## PF3D7_1139300 AP2 domain transcription factor, putative in Plasmodium falciparum

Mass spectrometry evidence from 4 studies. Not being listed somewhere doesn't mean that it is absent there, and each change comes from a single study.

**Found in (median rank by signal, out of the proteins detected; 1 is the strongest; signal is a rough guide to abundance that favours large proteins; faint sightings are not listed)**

gametocytes; #1600 of 4300 (1 study)
asexual blood stage (Plasmodium falciparum with Homo sapiens); #2300 of 5900 (1 study)
cultured cells; #1900 of 3800 (2 studies, 1400 to 2300)

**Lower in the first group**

Plasmodium falciparum IGP2 gametocytes in cultured human red blood cells | DPL deletion vs wild type, day 6 | 2x (n=4)
Plasmodium falciparum IGP2 gametocytes in cultured human red blood cells | DPL deletion vs wild type, day 9 | 2.1x (n=4)
Plasmodium falciparum IGP2 gametocytes in cultured human red blood cells | DPL deletion vs wild type, day 12 | 2.4x (n=4)

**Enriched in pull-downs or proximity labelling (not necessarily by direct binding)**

anti-HA immunoprecipitates from Plasmodium falciparum DiCre clone II3 parasites in human erythrocytes at 16 h post-invasion | PfAP2-P-3HA pull-down vs control pull-down | quantified only in PfAP2-P-3HA IP (n=3)